== Pseudomonas aeruginosa PA1283 (Probable transcriptional regulator) [Q9I461] ==

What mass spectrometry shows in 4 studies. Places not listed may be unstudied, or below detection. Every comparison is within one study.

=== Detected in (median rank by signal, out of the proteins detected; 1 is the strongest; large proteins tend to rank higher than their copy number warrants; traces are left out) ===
• cultured cells (Pseudomonas aeruginosa with Pseudomonas phage WCHPA-P1) | #1900 of 3400 (1 study)
• cultured cells | #2100 of 4000 (2 studies, 2000 to 2100)

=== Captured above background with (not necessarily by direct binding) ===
• probe-labelled, biotin-enriched proteins from Pseudomonas aeruginosa PAO1 cells; heme probe IW02 vs DMSO: 2.1× (n=4)
• streptavidin enrichments of D3 probe-labelled proteins from Pseudomonas aeruginosa PAO1 cells; 100 µM D3 probe enrichment vs DMSO: 2.3× (n=4)